== Dihydroorotate dehydrogenase (DUF3598) (At2g44760) in Arabidopsis thaliana ==

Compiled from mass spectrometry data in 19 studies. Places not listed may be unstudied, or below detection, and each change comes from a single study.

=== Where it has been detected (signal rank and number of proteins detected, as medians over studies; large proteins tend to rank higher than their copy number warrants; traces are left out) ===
• shoot — no. 1800 of 6100 (2 studies, 1700 to 1900)
• rosette — no. 1600 of 4600 (2 studies, 710 to 2500)
• seedling — no. 2700 of 5800 (7 studies, 2000 to 3100)
• cell suspension culture — no. 2700 of 4800 (1 study)
• whole plant — no. 2700 of 4600 (5 studies, 1800 to 3700)
• seed — no. 4600 of 7800 (1 study)
• root — no. 5000 of 7600 (3 studies, 3700 to 5300)

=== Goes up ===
• whole seedlings of Arabidopsis thaliana Col-0 grown 3 days in the dark; 48 h white light vs 0 h (etiolated): 7.8× (n=3)
• whole seedlings of Arabidopsis thaliana Col-0 grown 3 days in the dark; 72 h white light vs 0 h (etiolated): 4.8× (n=3)
• whole seedlings of Arabidopsis thaliana Col-0 grown 3 days in the dark; 96 h white light vs 0 h (etiolated): 3.6× (n=3)
• whole Arabidopsis thaliana plants; var1-1 mutant vs wild type, under cold stress at 12 °C: 2.8× (n=3)

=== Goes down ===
• Arabidopsis thaliana plants; nitrogen starvation vs control with nitrogen, in atg5 knockout: 2× (n=4)
• Arabidopsis thaliana plants; nitrogen starvation vs control with nitrogen, in atg8 nine-gene mutant: 1.5× (n=4)